**MYL3 – Myosin light chain 3, Homo sapiens [P08590]**

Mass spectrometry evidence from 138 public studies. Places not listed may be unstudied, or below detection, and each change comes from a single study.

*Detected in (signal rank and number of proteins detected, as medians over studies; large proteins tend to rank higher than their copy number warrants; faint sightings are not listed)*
• interventricular septum — no. 1 of 5400 (1 study)
• heart left ventricle — no. 4 of 3100 (5 studies, 4 to 9)
• heart — no. 4 of 2800 (5 studies, 3 to 9)
• soleus muscle — no. 6 of 4700 (2 studies, 2 to 9)
• left ventricle — no. 6 of 5000 (5 studies, 1 to 25)
• type 1 skeletal muscle fibers — no. 4 of 1900 (1 study)
• myocardium — no. 6 of 2800 (1 study)
• left ventricle myocardium — no. 16 of 2700 (3 studies, 6 to 160)
• cardiac organoids — no. 22 of 5000 (2 studies, 10 to 34)
• skeletal muscle — no. 15 of 2100 (17 studies, middle half 8 to 19)
• cardiac microtissue — no. 19 of 3300 (1 study)
• skeletal muscle fibers — no. 18 of 2200 (7 studies, 7 to 54)
• iPSC-derived cardiomyocytes — no. 40 of 4600 (8 studies, middle half 12 to 320)
• muscle-tendon tissue — no. 42 of 3000 (1 study)
• anus — no. 53 of 2600 (1 study)
• type 2 skeletal muscle fibers — no. 64 of 1900 (1 study)
• left atrium — no. 130 of 5300 (1 study)
• right atrium — no. 160 of 5200 (2 studies, 150 to 160)
• articular chondrocytes — no. 220 of 7200 (1 study)
• right atrial appendage — no. 190 of 3900 (1 study)
• stem cell-derived cardiomyocyte aggregates — no. 200 of 4000 (1 study)
• right ventricle myocardium — no. 160 of 2600 (1 study)
• skull bone marrow — no. 230 of 4300 (1 study)
• induced hepatocytes — no. 290 of 5900 (1 study)
• skeletal muscle interstitial fluid — no. 89 of 380 (1 study)
• bone marrow mesenchymal stromal cells — no. 360 of 5800 (1 study)
• nucleus pulposus — no. 170 of 830 (1 study)
• skin-derived mast cells — no. 390 of 4100 (1 study)
• oral squamous cell carcinoma tissue — no. 280 of 1700 (1 study)
• NP/inner annulus fibrosus — no. 220 of 990 (1 study)
• HSB-2 cells — no. 430 of 3300 (1 study)
• outer annulus fibrosus — no. 290 of 1500 (1 study)
• iPSC-derived cardiac cells — no. 650 of 6800 (1 study)
• LS1034 cells — no. 730 of 7900 (1 study)
• left atrial appendage — no. 440 of 2200 (1 study)
• head and neck squamous cell carcinoma tumor — no. 930 of 9200 (1 study)
• ALL-SIL cells — no. 580 of 3300 (1 study)
• P12-ICHIKAWA cells — no. 600 of 3300 (1 study)
• synovial fibroblasts — no. 830 of 6000 (1 study)
• CCRF-CEM cells — no. 650 of 3600 (1 study)
• sural nerve — no. 340 of 920 (1 study)
• aortic smooth muscle cells — no. 830 of 5300 (1 study)
• LOUCY cells — no. 700 of 3600 (1 study)
• MOLT-16 cells — no. 690 of 3400 (1 study)
• stratum corneum — no. 710 of 3500 (1 study)
• Huh7 cells (Homo sapiens with Severe acute respiratory syndrome coronavirus 2) — no. 800 of 4200 (1 study)
• mitral valve — no. 540 of 1900 (2 studies, 440 to 650)
• KARPAS-45 cells — no. 760 of 3400 (1 study)
• VL-17A cells — no. 1100 of 6100 (1 study)
• coronary artery — no. 410 of 880 (1 study)
• pancreatic cancer cells — no. 1200 of 7000 (2 studies, 810 to 1600)
• oral squamous cell carcinoma — no. 980 of 4600 (1 study)
• PEER cells — no. 860 of 3400 (1 study)
• pelvis — no. 1100 of 5400 (1 study)
• inner annulus fibrosus — no. 520 of 970 (1 study)
• saliva (microbial community with Homo sapiens) — no. 640 of 1400 (1 study)
• colorectal cancer organoids — no. 1400 of 6200 (1 study)
• HPB-ALL cells — no. 1000 of 3200 (1 study)
• SUP-T1 cells — no. 1000 of 3100 (1 study)
• OVCAR-3 cells — no. 1700 of 8700 (2 studies, 460 to 3000)
• podocytes — no. 930 of 2400 (1 study)
• MCF10A cells — no. 1700 of 7800 (2 studies, 510 to 3000)
• intestine — no. 1000 of 2600 (1 study)
• Huh7 xenograft tumor (Homo sapiens with Mus musculus) — no. 1400 of 4400 (1 study)
• A431 cells — no. 1400 of 4400 (1 study)
• pelvis bone marrow — no. 1600 of 5500 (1 study)
• prostate cancer cells — no. 2000 of 8400 (2 studies, 980 to 3000)
• renal proximal tubular epithelial cells — no. 1900 of 7500 (1 study)
• HFFF-TERT fibroblasts (Homo sapiens with Human betaherpesvirus 5) — no. 2000 of 7800 (1 study)
• renal proximal tubular epithelial cells (Homo sapiens with BK polyomavirus) — no. 2000 of 7500 (1 study)
• medulloblastoma — no. 2000 of 7200 (1 study)
• melanoma — no. 1600 of 4800 (1 study)
• urothelial cells — no. 2200 of 7500 (1 study)
• HFFF-TERT fibroblasts (Homo sapiens with human cytomegalovirus) — no. 2200 of 7300 (1 study)
• urothelial cells (Homo sapiens with BK polyomavirus) — no. 2200 of 7500 (1 study)
• skull — no. 1700 of 4200 (2 studies, 1100 to 2300)
• visceral adipose tissue — no. 1300 of 2500 (1 study)
• PEO1 cells — no. 2100 of 6300 (1 study)
• ovarian tumor — no. 2200 of 6400 (1 study)
• adrenal gland — no. 2300 of 6900 (2 studies, 1000 to 3600)
• SW1463 cells — no. 2600 of 8600 (1 study)
• OV81.2 cells — no. 2500 of 7200 (1 study)
• colon mucosa — no. 1700 of 3300 (1 study)
• myotubes — no. 1500 of 2500 (1 study)
• metastatic pancreatic ductal adenocarcinoma tumor — no. 2500 of 7000 (1 study)
• cardiac fibroblasts — no. 2000 of 3900 (1 study)
• temporal cortex — no. 2500 of 5300 (1 study)
• vertebra — no. 2700 of 5700 (1 study)
• HAP1 cells — no. 3500 of 9000 (2 studies, 2500 to 4600)
• IMR-90 cells — no. 3600 of 8800 (1 study)
• kidney tubulointerstitium — no. 3200 of 6800 (1 study)
• foreskin fibroblasts — no. 2900 of 4800 (1 study)
• PSN1 cells — no. 3900 of 8900 (1 study)
• HEL cells — no. 3100 of 5500 (1 study)
• vertebra bone marrow — no. 3200 of 5400 (1 study)
• embryoid bodies — no. 3000 of 4700 (1 study)
• iPSC-derived cardioids — no. 3000 of 4600 (1 study)
• lentoid bodies — no. 4200 of 8700 (1 study)
• kidney tubules — no. 3200 of 5000 (1 study)
• OV231 cells — no. 4100 of 7200 (1 study)
• T cells — no. 3600 of 5400 (1 study)
• HMy2.C1R cells — no. 4600 of 7700 (1 study)
• KBM-7 cells — no. 5100 of 7500 (1 study)

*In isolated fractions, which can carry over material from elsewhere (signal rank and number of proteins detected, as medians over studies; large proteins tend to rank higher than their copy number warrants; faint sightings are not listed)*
• skeletal muscle, mitochondria-enriched fraction — no. 14 of 1100 (1 study)
• iPSC-derived cardiomyocytes, culture medium — no. 140 of 1500 (1 study)
• foreskin fibroblasts, nucleus — no. 300 of 4500 (1 study)
• 16HBE14o- cells, microvesicles — no. 280 of 3800 (1 study)
• 16HBE14o- cells, microvesicles (Homo sapiens with Mycobacteroides abscessus) — no. 580 of 4500 (1 study)
• A549 cells, late endosomes (Homo sapiens with Influenza A virus) — no. 780 of 7200 (1 study)
• blood serum, depleted of abundant proteins — no. 310 of 1100 (1 study)
• trophectoderm stem cells, nanovesicles — no. 450 of 2100 (1 study)
• foreskin fibroblasts, cytoplasm — no. 950 of 5900 (1 study)
• A549 cells, early endosomes (Homo sapiens with Influenza A virus) — no. 1200 of 7400 (1 study)
• LS1034 cells, culture medium — no. 1100 of 5700 (1 study)

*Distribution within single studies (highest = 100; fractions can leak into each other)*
• fractions of trophectoderm stem cells: nanovesicles 100, extracellular vesicles 38

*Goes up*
• human Calu-3 cells | SARS-CoV-2 infection (24 h) vs mock | 1.5-fold (n=3)
• embryoid bodies differentiated from human HS980 embryonic stem cells vs human HS980 embryonic stem cells | embryoid body differentiation vs undifferentiated stem cells | 2.1-fold (n=3)
• human embryonic stem cell-derived skeletal muscle myotubes (GENEA016 line) differentiated in culture | testosterone, follistatin and myokine cocktail combined vs untreated | 4.2-fold (n=3)
• human embryonic stem cell-derived skeletal muscle myotubes (GENEA016 line) differentiated in culture | follistatin vs untreated | 5.5-fold (n=3)
• induced hepatocytes differentiated from human iPSCs in culture vs human induced pluripotent stem cells | induced hepatocytes vs iPSCs, both control | 2.4-fold (n=5)
• human iPSC-derived cardiomyocytes | day 60 vs day 5 of maturation, wild type | 640-fold (n=3)
• human iPSC-derived cardiomyocytes | day 60 vs day 5 of maturation, cTnC D65A mutant | 42-fold (n=3)
• human induced pluripotent stem cells differentiated into keratinocytes in culture | passage 0 vs day 17 of differentiation | 2.3-fold (n=5)
• human Ff-I01 iPSCs differentiated into hepatocyte-like cells in 2D culture | day 21 of differentiation vs day 0 iPSCs | 1.4-fold (n=3)
• primary human myotubes differentiated in culture from skeletal muscle myoblasts in serum-free medium | IGF1 supplementation vs none, day 5 of differentiation | 13-fold (n=4)
• primary human myotubes differentiated in culture from skeletal muscle myoblasts in serum-free medium | IGF1 supplementation vs none, day 7 of differentiation | 9.6-fold (n=4)
• primary human myotubes differentiated in culture from skeletal muscle myoblasts in serum-free medium | IGF1 supplementation vs none, day 8 of differentiation | 10-fold (n=4)
• primary human myotubes differentiated in culture from skeletal muscle myoblasts in serum-free medium | IGF1 supplementation vs none, day 9 of differentiation | 6.6-fold (n=4); this study has 2 more such comparisons

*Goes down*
• adrenal gland tissue from children | adrenocortical tumour vs normal adrenal tissue | 2-fold (n=32)
• immature hepatocytes (day 16 of differentiation) derived from human embryonic stem cells | HNF4A DNA-binding domain deletion vs wild type, at day 16 | quantified only in Day 16 WT (n=4)
• day-12 induced neurons derived from human H9 embryonic stem cells | FAM134A/B/C and TEX264 quadruple knockout vs wild type | 1.3-fold (n=3)
• human Ff-I01 iPSCs differentiated into hepatocyte-like cells in 2D culture | day 4 of differentiation vs day 0 iPSCs | 1.3-fold (n=2)
• human Ff-I01 iPSCs differentiated into hepatocyte-like cells in 2D culture | day 7 of differentiation vs day 0 iPSCs | 1.9-fold (n=3)
• human Ff-I01 iPSCs differentiated into hepatocyte-like cells in 2D culture | day 9 of differentiation vs day 0 iPSCs | 1.4-fold (n=3)
• human OCI-Ly18 diffuse large B cell lymphoma cells | EZH2 inhibitor vs DMSO | 1.6-fold (n=4)
• human OCI-Ly18 diffuse large B cell lymphoma cells | DOT1L inhibitor plus EZH2 inhibitor vs DMSO | 1.6-fold (n=4)

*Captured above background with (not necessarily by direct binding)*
• anti-TBC1D4 immunoprecipitates from human skeletal muscle | anti-TBC1D4 pull-down (basal) vs control IgG | 8.8-fold (n=4)
• anti-TBC1D4 immunoprecipitates from human skeletal muscle | anti-TBC1D4 pull-down (insulin-stimulated) vs control IgG | 8.4-fold (n=4)

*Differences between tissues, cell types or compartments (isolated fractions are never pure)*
• Homo sapiens foreskin fibroblasts | nuclear vs cytoplasmic fraction, mock-infected | 4.2-fold higher (n=3)
• human heart tissue biopsies from patients undergoing mitral valve surgery | left atrium vs left ventricle | 9.5-fold lower (n=3)
• Homo sapiens skeletal muscle | type II vs type I fibers, before training | 33-fold lower (n=12)
• Homo sapiens skeletal muscle | type II vs type I fibers, before training | 21-fold lower (n=12)
• Homo sapiens skeletal muscle fibers | fast-twitch vs slow-twitch fibers, before training | 60-fold lower (n=5)
• Homo sapiens | skull vs vertebra | 2.3-fold higher (n=15)
• Homo sapiens | fibroblast-like synoviocytes vs mesenchymal stromal cells | 2.4-fold lower (n=5)
• Homo sapiens | type 2 vs type 1 fibres, before training | 17-fold lower (n=5)